Title: RPL26 – Large ribosomal subunit protein uL24 in Equus caballus [A0A9L0RTB5]

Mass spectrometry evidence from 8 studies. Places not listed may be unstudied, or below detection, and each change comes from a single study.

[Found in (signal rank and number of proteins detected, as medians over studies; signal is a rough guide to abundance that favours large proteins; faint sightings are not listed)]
  endometrium — rank 280 of 2000 (1 study)
  articular cartilage — rank 550 of 3000 (1 study)
  right ventricle — rank 770 of 4600 (1 study)
  left atrium — rank 960 of 3800 (2 studies, 810 to 1100)
  yolk sac fluid — rank 420 of 660 (1 study)
  superficial digital flexor tendon — rank 1100 of 4600 (1 study)
  right atrium — rank 1000 of 3900 (2 studies, 920 to 1200)
  left ventricle — rank 1000 of 3600 (2 studies, 770 to 1300)
  dental pulp — rank 530 of 880 (1 study)
  common digital extensor tendon — rank 1400 of 3800 (1 study)
  myofibroblasts — rank 1500 of 3200 (1 study)
  deep digital flexor tendon — rank 2300 of 3900 (1 study)